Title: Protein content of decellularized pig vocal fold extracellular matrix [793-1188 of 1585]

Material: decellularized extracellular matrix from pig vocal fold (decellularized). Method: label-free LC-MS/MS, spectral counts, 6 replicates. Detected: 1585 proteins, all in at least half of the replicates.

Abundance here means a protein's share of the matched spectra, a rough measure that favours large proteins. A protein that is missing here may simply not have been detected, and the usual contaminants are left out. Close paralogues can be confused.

gene_or_accession,protein_name,share (ppm),found_in
GLO1,Lactoylglutathione lyase,160,6/6
ARPC2,Arp2/3 complex 34 kDa subunit,160,6/6
ARPC4,Actin-related protein 2/3 complex subunit 4,160,6/6
SLA-DQB1,SLA-DQ beta1 domain,160,6/6
PAFAH1B2,Platelet-activating factor acetylhydrolase IB subunit alpha2,160,6/6
PSMC1,26S proteasome regulatory subunit 4,160,6/6
CD59,CD59 glycoprotein,160,6/6
A0A8D1R0U0,Calponin-homology (CH) domain-containing protein,160,6/6
A0A8D0PG28,Large ribosomal subunit protein uL5,160,6/6
A0A481ARR7,Alpha-aminoadipic semialdehyde dehydrogenase,160,5/6
NME2,Nucleoside diphosphate kinase B,160,5/6
NUCB1,Nucleobindin-1,160,5/6
EPPK1,Epiplakin,160,5/6
SEC22B,Vesicle-trafficking protein SEC22b,160,6/6
COPB1,Coatomer subunit beta,160,5/6
COL3A1,Collagen type III alpha 1 chain,160,5/6
A0A480VTU5,Dynactin subunit 1,150,6/6
RPL23,Large ribosomal subunit protein uL14,150,6/6
STT3B,Dolichyl-diphosphooligosaccharide--protein glycosyltransferase subunit STT3B,150,5/6
ALDH2,"Aldehyde dehydrogenase, mitochondrial",150,6/6
HUWE1,E3 ubiquitin-protein ligase HUWE1,150,4/6
Tollip,Toll-interacting protein,150,6/6
F1S0D9,"Aspartate--tRNA ligase, cytoplasmic",150,4/6
CPT1B,"Carnitine O-palmitoyltransferase 1, muscle isoform",150,5/6
DPM1,Dolichol-phosphate mannosyltransferase subunit 1,150,6/6
GOLPH3,Golgi phosphoprotein 3,150,5/6
BST1,ADP-ribosyl cyclase/cyclic ADP-ribose hydrolase,150,6/6
A0A480XVY9,Fumarylacetoacetate hydrolase domain-containing protein 2,150,6/6
PRDX6,Peroxiredoxin-6,150,6/6
CCT8,T-complex protein 1 subunit theta,150,6/6
SRPRA,Signal recognition particle receptor subunit alpha,150,5/6
H2AC15,Histone H2A,150,6/6
HP,Haptoglobin,150,3/6
BDH1,"D-beta-hydroxybutyrate dehydrogenase, mitochondrial",150,6/6
PLE-B9,Carboxylic ester hydrolase,150,6/6
A0A8D0MPW9,Collagen IV NC1 domain-containing protein,150,6/6
TUBB2B,"Tubulin, beta 2B class IIb",150,6/6
HEBP1,Heme-binding protein 1,150,5/6
PAPSS1,Bifunctional 3'-phosphoadenosine 5'-phosphosulfate synthase 1,150,6/6
LOC100736733,Uncharacterized protein,150,4/6
PPP2R2A,Serine/threonine-protein phosphatase 2A 55 kDa regulatory subunit B alpha isoform,150,6/6
SRPRB,Signal recognition particle receptor subunit beta,150,6/6
KNSTRN,"Isovaleryl-CoA dehydrogenase, mitochondrial",150,6/6
CD55,Sushi domain-containing protein,150,6/6
SCGB1D1,Secretoglobin family 1D member 1,150,6/6
A0A8D1AV54,Septin,150,6/6
AGRN,Agrin,150,6/6
EHD4,EH domain containing 4,140,6/6
RBM39,RNA-binding protein 39,140,4/6
TCP1,T-complex protein 1 subunit alpha,140,4/6
XPO5,Exportin-5,140,3/6
RAC2,small monomeric GTPase,140,6/6
CCT7,T-complex protein 1 subunit eta,140,3/6
PACSIN3,Protein kinase C and casein kinase substrate in neurons 3,140,6/6
TNNT1,"Troponin T, slow skeletal muscle",140,6/6
RPL34,Large ribosomal subunit protein eL34,140,6/6
BANF1,Barrier-to-autointegration factor,140,6/6
PSMC2,26S proteasome regulatory subunit 7,140,6/6
A0A480P340,Isocitrate dehydrogenase,140,5/6
SFXN1,Sideroflexin-1,140,4/6
TPM3,Tropomyosin alpha-3 chain,140,3/6
CAMK2G,calcium/calmodulin-dependent protein kinase,140,6/6
TPT1,Translationally-controlled tumor protein,140,6/6
RBMX,RNA binding motif protein X-linked,140,6/6
DDRGK1,DDRGK domain-containing protein 1,140,6/6
PABPC1,Polyadenylate-binding protein,140,6/6
A0A8D1NAP4,"NADH dehydrogenase [ubiquinone] iron-sulfur protein 4, mitochondrial",140,6/6
EEF1E1,Eukaryotic translation elongation factor 1 epsilon-1,140,6/6
TPR,Nucleoprotein TPR,140,6/6
SLC25A24,Mitochondrial adenyl nucleotide antiporter SLC25A24,140,4/6
VAT1,Synaptic vesicle membrane protein VAT-1 homolog,140,5/6
CLIC1,Chloride intracellular channel protein 1,140,6/6
ATP2A3,Sarcoplasmic/endoplasmic reticulum calcium ATPase 3,140,5/6
SCFD1,Sec1 family domain-containing protein 1,140,4/6
MYOZ2,Calsarcin 1,140,4/6
KCTD12,Potassium channel tetramerization domain containing 12,130,6/6
RPL18A,Large ribosomal subunit protein eL20,130,6/6
CABP1,Malectin,130,5/6
ERO1A,ERO1-like protein alpha,130,6/6
TUBA1A,Tubulin alpha-1A chain,130,6/6
A0A287A682,Clathrin light chain,130,5/6
A0A4X1UDY0,Bcl-2 Bcl-2 homology region 1-3 domain-containing protein,130,5/6
RAB5B,"RAB5B, member RAS onco family",130,6/6
KTN1,Kinectin 1,130,6/6
RAB27B,small monomeric GTPase,130,6/6
A0A480MK06,Mitochondrial amidoxime reducing component 2,130,3/6
IGHG3,IgG heavy chian constant region,130,6/6
TXNDC12,Thioredoxin domain-containing protein 12,130,6/6
TRIM28,Transcription intermediary factor 1-beta,130,6/6
A0A8D0SRD3,Small ribosomal subunit protein uS8,130,6/6
U2AF2,Splicing factor U2AF subunit,130,6/6
CRKL,Crk-like protein,130,6/6
SERPIND1,Serpin family D member 1,130,6/6
ESYT2,Extended synaptotagmin-2,130,6/6
VAPB,Vesicle-associated membrane protein-associated protein B,130,6/6
PARP1,Poly [ADP-ribose] polymerase,130,5/6
A0A8D1Z818,Cysteine-rich protein 2,130,5/6
CCT5,T-complex protein 1 subunit epsilon,130,6/6
SERPINB1,Leukocyte elastase inhibitor,130,5/6
MTHFD1,"C-1-tetrahydrofolate synthase, cytoplasmic",130,5/6
A0A8D0XR68,Cytochrome b5,130,6/6
KPNA3,Importin subunit alpha,130,5/6
PC,Pyruvate carboxylase,130,4/6
ALDH1L2,10-formyltetrahydrofolate dehydrogenase,120,5/6
HNRNPUL2,Heterogeneous nuclear ribonucleoprotein U-like protein 2,120,5/6
ANXA1,Annexin A1,120,6/6
COPS8,COP9 signalosome complex subunit 8,120,5/6
HIBADH,"3-hydroxyisobutyrate dehydrogenase, mitochondrial",120,4/6
A0A4X1W4I1,Ig-like domain-containing protein,120,6/6
ENOSF1,Mitochondrial enolase superfamily member 1,120,6/6
ATP6V1E1,ATPase H+ transporting V1 subunit E1,120,6/6
A0A8D1DA16,Chromobox 3,120,6/6
CD81,CD81 molecule,120,6/6
A0A8D1BWS0,L-xylulose reductase,120,6/6
A0A8D0YNN1,Astrocytic phosphoprotein PEA-15,120,5/6
COQ6,"Ubiquinone biosynthesis monooxygenase COQ6, mitochondrial",120,5/6
A0A480JG52,Prostaglandin F2 receptor negative regulator,120,6/6
FHL3,Four and a half LIM domains protein 3,120,5/6
RPL21,Large ribosomal subunit protein eL21,120,6/6
A0A8D1YA43,Elongin-B,120,6/6
UFL1,E3 UFM1-protein ligase 1,120,5/6
PTGES2,Prostaglandin E synthase 2,120,6/6
HSD17B12,Very-long-chain 3-oxoacyl-CoA reductase,120,6/6
A0A481CYG3,Tropomyosin alpha-4 chain,120,3/6
NDUFB6,NADH dehydrogenase [ubiquinone] 1 beta subcomplex subunit 6,120,6/6
LRPPRC,"Leucine-rich PPR motif-containing protein, mitochondrial",120,3/6
NDUFC2,NADH dehydrogenase [ubiquinone] 1 subunit C2,120,5/6
CSRP3,Cysteine and glycine rich protein 3,120,6/6
VAMP3,Vesicle associated membrane protein 3,120,6/6
GCNT3,"Beta-1,3-galactosyl-O-glycosyl-glycoprotein beta-1,6-N-acetylglucosaminyltransferase 3",120,6/6
SERPINB5,Serpin B5,120,5/6
A0A8D0UD26,14-3-3 domain-containing protein,120,6/6
EIF3K,Eukaryotic translation initiation factor 3 subunit K,120,6/6
SEC11A,Signal peptidase complex catalytic subunit SEC11,120,6/6
A0A4X1VIX9,Ig-like domain-containing protein,120,6/6
A0A481D4E6,Non-selective voltage-gated ion channel VDAC3,110,6/6
KERA,Keratocan,110,5/6
A0A480VXV2,Laminin subunit alpha-2 isoform b,110,6/6
OPA1,"Dynamin-like GTPase OPA1, mitochondrial",110,5/6
SPCS3,Signal peptidase complex subunit 3,110,6/6
COL21A1,Collagen alpha-1(XXI) chain,110,6/6
PPP1R12A,Protein phosphatase 1 regulatory subunit,110,6/6
BPIFA2,BPI fold containing family A member 2,110,4/6
TST,Sulfurtransferase,110,6/6
PRKAR2B,Protein kinase cAMP-dependent type II regulatory subunit beta,110,6/6
A0A480RV81,Endoplasmin,110,5/6
A0A8D0TZF6,L-xylulose reductase,110,6/6
KYAT3,Kynurenine--oxoglutarate transaminase 3,110,5/6
GBA1,Lysosomal acid glucosylceramidase,110,6/6
GNB1,G protein subunit beta 1,110,6/6
LOC396685,Serpin A3-8,110,4/6
EIF3E,Eukaryotic translation initiation factor 3 subunit E,110,5/6
FNDC5,Tyrosine--tRNA ligase,110,5/6
CYP4B1,Cytochrome P450 family 4 subfamily B member 1,110,5/6
P02554,Tubulin beta chain,110,6/6
SEPTIN9,Septin 9,110,5/6
A0A480WDC3,T-complex protein 1 subunit gamma,110,5/6
CD44,CD44 antigen,110,6/6
A0A480ZCT1,Sorbitol dehydrogenase,110,4/6
LOC396684,Serpin domain-containing protein,110,6/6
A0A8D1T040,Ig-like domain-containing protein,110,6/6
PLIN4,Perilipin-4,110,6/6
HSPA4,Heat shock 70 kDa protein 4,110,4/6
PREP,Prolyl endopeptidase,110,3/6
VPS4B,vesicle-fusing ATPase,100,5/6
MAP4,Microtubule-associated protein,100,4/6
DSG3,Cadherin domain-containing protein,100,6/6
A0A480VE79,Large ribosomal subunit protein uL2,100,6/6
IMPDH,Inosine-5'-monophosphate dehydrogenase,100,5/6
ST13,ST13 Hsp70 interacting protein,100,6/6
DBNL,Drebrin-like protein,100,6/6
MTCH2,Mitochondrial carrier homolog 2,100,6/6
PTPA,Serine/threonine-protein phosphatase 2A activator,100,6/6
SLC25A5,ADP/ATP translocase,100,6/6
DHRS7,Dehydrogenase/reductase 7,100,5/6
AZU1,Azurocidin,100,3/6
GLIPR2,Golgi-associated plant pathogenesis-related protein 1,100,6/6
GPX1,Glutathione peroxidase 1,100,3/6
FAM98B,Family with sequence similarity 98 member B,100,6/6
TPM4,Tropomyosin alpha-4 chain,100,3/6
ATP6V1A,V-type proton ATPase catalytic subunit A,100,6/6
F13A1,Coagulation factor XIII A chain,100,6/6
PCMT1,Protein-L-isoaspartate(D-aspartate) O-methyltransferase,100,4/6
EIF4G1,Eukaryotic translation initiation factor 4 gamma 1,99,6/6
TNS1,Tensin 1,99,5/6
FKBP2,peptidylprolyl isomerase,99,6/6
OTUB1,ubiquitinyl hydrolase 1,99,5/6
SDHC,"Succinate dehydrogenase cytochrome b560 subunit, mitochondrial",99,5/6
FKBP3,peptidylprolyl isomerase,99,6/6
A0A4X1SIV0,Platelet glycoprotein 4,99,6/6
CAVIN3,Caveolae associated protein 3,99,6/6
LTBP2,Latent-transforming growth factor beta-binding protein 2,98,6/6
C3S7K6,Protein S100-A9,98,5/6
SRSF7,Serine/arginine-rich splicing factor 7,98,6/6
FARSB,Phenylalanine--tRNA ligase beta subunit,97,6/6
IGBP1,Immunoglobulin binding protein 1,97,5/6
HDLBP,Vigilin,97,4/6
A0A8D0SMG7,Collagen alpha-3(VI) chain,97,3/6
A0A4X1SIJ4,Olfactomedin-like domain-containing protein,97,3/6
EIF4G2,Eukaryotic translation initiation factor 4 gamma 2,97,5/6
MRI1,Methylthioribose-1-phosphate isomerase,97,5/6
PRPF8,Pre-mRNA-processing-splicing factor 8,96,5/6
SEC23IP,SEC23-interacting protein,96,5/6
DYNLL2,Dynein light chain,95,6/6
A0A8D0TYJ4,Lactoperoxidase,95,4/6
GSTM3,Glutathione S-transferase,95,5/6
PYGB,"Alpha-1,4 glucan phosphorylase",95,3/6
SNRNP200,U5 small nuclear ribonucleoprotein 200 kDa helicase,95,3/6
PRKAR2A,cAMP-dependent protein kinase type II-alpha regulatory subunit,95,5/6
PGRMC2,Membrane-associated progesterone receptor component 1,94,6/6
FBL,Fibrillarin,94,5/6
A0A8D0K3N9,Large ribosomal subunit protein uL18,94,6/6
A0A480VNC1,B-cell receptor-associated protein,94,5/6
PSMD7,26S proteasome non-ATPase regulatory subunit 7,93,6/6
MYBPH,Myosin-binding protein H,93,3/6
PGLS,6-phosphogluconolactonase,92,6/6
DBT,Dihydrolipoamide acetyltransferase component of pyruvate dehydrogenase complex,92,6/6
MGP,Matrix Gla protein,91,6/6
SNX12,Sorting nexin 12,91,6/6
HNRNPA0,Heterogeneous nuclear ribonucleoprotein A0,91,6/6
EIF3G,Eukaryotic translation initiation factor 3 subunit G,91,6/6
QARS1,Glutamine--tRNA ligase,91,6/6
PRKCSH,PRKCSH beta subunit of glucosidase II,90,4/6
APOC3,Apolipoprotein C-III,90,6/6
S100A16,S100 calcium binding protein A16,90,6/6
DPP7,Dipeptidyl peptidase 2,90,4/6
ACAD9,"Complex I assembly factor ACAD9, mitochondrial",89,6/6
PCK2,Phosphoenolpyruvate carboxykinase,89,5/6
CD9,CD9 antigen,89,6/6
LOC106504545,Serpin domain-containing protein,88,4/6
VPS25,Vacuolar protein-sorting-associated protein 25,88,6/6
A0A8D0Q1X4,Telethonin,88,5/6
SPTBN5,"Spectrin beta, non-erythrocytic 5",88,4/6
PPP1R3A,Protein phosphatase 1 regulatory subunit 3A,87,6/6
TMLHE,"Trimethyllysine dioxygenase, mitochondrial",87,4/6
DECR,"2,4-dienoyl-CoA reductase [(3E)-enoyl-CoA-producing], mitochondrial",87,5/6
Q29550,Liver carboxylesterase,87,5/6
DNASE1,Deoxyribonuclease-1,87,6/6
CMAH,Cytidine monophosphate-N-acetylneuraminic acid hydroxylase,87,5/6
COASY,Bifunctional coenzyme A synthase,87,4/6
STK39,non-specific serine/threonine protein kinase,87,4/6
PSMD13,26S proteasome non-ATPase regulatory subunit 13,87,5/6
MTPN,Myotrophin,87,5/6
STAT1,Signal transducer and activator of transcription 1,86,4/6
SEC24A,Protein transport protein Sec24A,86,4/6
SLMAP,Sarcolemmal membrane-associated protein,86,5/6
EPB41L2,Protein 4.1,86,4/6
ABCE1,ATP-binding cassette sub-family E member 1,86,4/6
DHRS7C,Dehydrogenase/reductase SDR family member 7C,86,4/6
EIF3L,Eukaryotic translation initiation factor 3 subunit L,86,3/6
SNTA1,Alpha-1-syntrophin,86,6/6
SEC13,Protein SEC13 homolog,86,3/6
DNAJA2,DnaJ homolog subfamily A member 2,86,5/6
RAB10,small monomeric GTPase,85,5/6
NONO,Non-POU domain-containing octamer-binding protein,85,6/6
PRKACA,cAMP-dependent protein kinase catalytic subunit alpha,85,5/6
DYSF,Dysferlin,85,3/6
A0A8D1XYF4,Isocitrate dehydrogenase,84,4/6
CSTB,Cystatin-B,84,6/6
UBE2L3,E2 ubiquitin-conjugating enzyme,84,5/6
A0A4X1VVV7,NSF attachment protein alpha,84,5/6
A0A8D0N109,LEM domain-containing protein,84,6/6
DNAJC3,DnaJ homolog subfamily C member 3,83,5/6
SRSF10,Serine/arginine-rich splicing factor 10,82,5/6
G3BP1,Ras GTPase-activating protein-binding protein 1,82,6/6
SCGN,Secretagogin,82,4/6
S100A6,Protein S100-A6,81,6/6
EPHX2,Bifunctional epoxide hydrolase 2,81,6/6
A0A8D1UR22,Coatomer subunit zeta,81,6/6
PALLD,Palladin,81,5/6
TIMM50,Mitochondrial import inner membrane translocase subunit TIM50,80,6/6
APOE,Apolipoprotein E,80,6/6
A0A480JT72,RuvB-like helicase,80,4/6
P15983,"SLA class II histocompatibility antigen, DQ haplotype D beta chain",80,6/6
PHKA1,Phosphorylase b kinase regulatory subunit,80,6/6
RPRD1B,Regulation of nuclear pre-mRNA domain-containing protein,79,6/6
MAPRE1,Microtubule-associated protein RP/EB family member 1,79,3/6
S100B,Protein S100-B,79,4/6
CISD2,CDGSH iron-sulfur domain-containing protein 2,79,4/6
H1-10,H1.10 linker histone,79,6/6
A0A8D1FZE0,AP-2 complex subunit alpha,79,5/6
PLIN1,Perilipin 1,79,4/6
TNNC1,"Troponin C, slow skeletal and cardiac muscles",78,4/6
GIMAP4,"GTPase, IMAP family member 4",78,6/6
LOC100621771,Sulfatase N-terminal domain-containing protein,78,3/6
PSMD4,26S proteasome non-ATPase regulatory subunit 4,78,6/6
PSMD8,26S proteasome non-ATPase regulatory subunit 8,78,6/6
LOC100622780,Thymopoietin,78,6/6
PDXK,Pyridoxal kinase,77,6/6
PMM2,Phosphomannomutase,77,5/6
TMED7,Transmembrane emp24 domain-containing protein 7,77,5/6
LARS1,"Leucine--tRNA ligase, cytoplasmic",77,4/6
CMAS,N-acylneuraminate cytidylyltransferase,77,4/6
PTRH2,"Peptidyl-tRNA hydrolase 2, mitochondrial",77,4/6
SULT2B1,Sulfotransferase,76,5/6
A0A8D1DXL5,Apolipoprotein A-IV,76,4/6
EIF3B,Eukaryotic translation initiation factor 3 subunit B,76,3/6
ECPAS,Proteasome adapter and scaffold protein ECM29,76,3/6
RTCA,RNA 3'-terminal phosphate cyclase,76,3/6
LANCL1,Glutathione S-transferase LANCL1,76,5/6
PTGES3,Prostaglandin E synthase 3,76,3/6
IARS2,"Isoleucine--tRNA ligase, mitochondrial",76,3/6
GBE1,"1,4-alpha-glucan-branching enzyme",76,6/6
SERPINA3-2,Alpha-1-antichymotrypsin 2,76,6/6
SLC25A6,ADP/ATP translocase 3,76,5/6
GNA11,Guanine nucleotide-binding protein subunit alpha-11,76,6/6
NPG2,Protegrin-2,75,5/6
A0A480LBI0,Protein flightless-1 homolog,74,4/6
STIM1,Stromal interaction molecule 1,74,4/6
RETN,Resistin,74,6/6
PSMD1,26S proteasome non-ATPase regulatory subunit 1,74,4/6
TPP1,Tripeptidyl-peptidase 1,74,4/6
RPL5,Large ribosomal subunit protein uL18,74,4/6
A0A8D1YUE6,"Myosin-binding protein C, fast-type",74,3/6
SNRPD1,Small nuclear ribonucleoprotein Sm D1,73,4/6
TUBB6,Tubulin beta chain,73,5/6
H2AZ1,Histone H2A,73,5/6
LAP3,Cytosol aminopeptidase,71,6/6
COQ5,"2-methoxy-6-polyprenyl-1,4-benzoquinol methylase, mitochondrial",71,6/6
A0A481CF75,"Dihydroorotate dehydrogenase (quinone), mitochondrial",71,5/6
ENPP1,Ectonucleotide pyrophosphatase/phosphodiesterase family member 1,70,5/6
A0A4X1U877,Large ribosomal subunit protein P1,70,6/6
EPS8L2,Epidermal growth factor receptor kinase substrate 8-like protein 2,70,5/6
SYTL4,Synaptotagmin-like protein 4,70,5/6
CCAR2,Cell cycle and apoptosis regulator 2,70,4/6
A0A8W4FHY5,Ig-like domain-containing protein,70,3/6
HMGCL,hydroxymethylglutaryl-CoA lyase,70,5/6
EIF5,Eukaryotic translation initiation factor 5,70,6/6
EIF3F,Eukaryotic translation initiation factor 3 subunit F,70,6/6
AP2M1,AP-2 complex subunit mu,69,5/6
A0A8D0IZW3,Junctional sarcoplasmic reticulum protein 1,69,5/6
BAG6,Large proline-rich protein BAG6,69,5/6
A0A4X1U1L3,Ig-like domain-containing protein,69,5/6
FAM3D,Actin-associated protein FAM107A,68,4/6
APOR,Apolipoprotein R,68,6/6
TMEM91,2-oxoisovalerate dehydrogenase subunit alpha,68,6/6
CCDC22,Coiled-coil domain-containing protein 22,68,5/6
SF3B1,Splicing factor 3B subunit 1,68,4/6
PSMD3,26S proteasome non-ATPase regulatory subunit 3,68,4/6
SELENOF,Selenoprotein F,68,5/6
TMX1,Thioredoxin-related transmembrane protein 1,67,5/6
ECHDC3,"Enoyl-CoA hydratase domain-containing protein 3, mitochondrial",67,6/6
STK25,Serine/threonine-protein kinase 25,67,4/6
RAB3D,small monomeric GTPase,67,4/6
UBE2M,NEDD8-conjugating enzyme UBC12,67,4/6
ACSF2,"Medium-chain acyl-CoA ligase ACSF2, mitochondrial",67,3/6
DEK,Protein DEK,67,3/6
ERLIN2,Erlin,67,3/6
PA2G4,Proliferation-associated protein 2G4,67,3/6
IARS1,"Isoleucine--tRNA ligase, cytoplasmic",67,3/6
A0A480WRN0,Acetyl-coenzyme A synthetase,67,3/6
PRKAG1,5'-AMP-activated protein kinase subunit gamma-1,67,3/6
RAB2A,"RAB2A, member RAS onco family",66,3/6
HNRNPAB,Heterogeneous nuclear ribonucleoprotein A/B,66,4/6
PSMA2,Proteasome subunit alpha type-2,66,4/6
NCBP1,Nuclear cap-binding protein subunit 1,66,5/6
ECI2,Enoyl-CoA delta isomerase 2,65,3/6
A0A8D0TBQ1,Calcium-transporting ATPase,65,4/6
SRPX,Sushi repeat containing protein X-linked,65,3/6
ECM1,Extracellular matrix protein 1,65,3/6
A0A8D1XLB5,NADH:ubiquinone oxidoreductase subunit V3,65,3/6
A0A8D0V9X6,Macro domain-containing protein,65,5/6
PRKACB,cAMP-dependent protein kinase catalytic subunit beta,65,4/6
HSDL2,Hydroxysteroid dehydrogenase-like protein 2,65,4/6
SPTB,Spectrin beta chain,65,3/6
FSCN1,Fascin,64,4/6
ACSF3,"Malonate--CoA ligase ACSF3, mitochondrial",64,3/6
COPS6,COP9 signalosome complex subunit 6,63,3/6
A0A480TS18,N-acetyl-D-glucosamine kinase,63,4/6
SUB1,Activated RNA polymerase II transcriptional coactivator p15,63,6/6
A0A480QWI4,Histone H1.4,63,4/6
MPC2,Mitochondrial pyruvate carrier,62,6/6
SNRPA1,Small nuclear ribonucleoprotein polypeptide A',62,4/6
NAALAD2,N-acetylated-alpha-linked acidic dipeptidase 2,62,4/6
PSME1,Proteasome activator complex subunit 1,62,6/6
FAM180B,Family with sequence similarity 180 member B,62,4/6
RPL22,Large ribosomal subunit protein eL22,62,5/6
SYNJ2BP,Synaptojanin-2-binding protein,62,5/6
TSTD1,Thiosulfate sulfurtransferase like domain containing 1,62,5/6
SNAP23,Synaptosomal-associated protein,61,6/6
PYCR3,Pyrroline-5-carboxylate reductase,61,5/6
A0A8D0MQE5,Collagen alpha-5(VI) chain,61,4/6
RPL27,Large ribosomal subunit protein eL27,61,6/6
NOP56,Nucleolar protein 56,61,6/6
CDK5RAP3,CDK5 regulatory subunit associated protein 3,61,6/6
EIF4A1,RNA helicase,61,5/6
FKBP10,peptidylprolyl isomerase,61,6/6
A0A8D1CUW8,Alpha-N-acetylglucosaminidase,61,5/6
Q29057,Glutathione S-transferase,60,6/6
RAD23B,UV excision repair protein RAD23,60,5/6
A0A480PWJ1,glycogenin glucosyltransferase,60,6/6
CLIC4,Chloride intracellular channel protein,60,5/6
HPX,Hemopexin,60,4/6
PTPN6,Tyrosine-protein phosphatase non-receptor type,60,3/6
COX6A2,Cytochrome c oxidase subunit,60,4/6
A0A8D1DE96,vitamin-K-epoxide reductase (warfarin-sensitive),59,5/6